**DE-cadherin (APZ42_018830), Daphnia magna [A0A164YVX1]**

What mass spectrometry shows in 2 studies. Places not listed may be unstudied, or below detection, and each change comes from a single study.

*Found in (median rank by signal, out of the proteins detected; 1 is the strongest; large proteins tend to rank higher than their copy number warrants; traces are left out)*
- gut — #730 of 5000 (1 study)
- whole body — #680 of 4400 (1 study)
- whole organism — #520 of 2300 (1 study)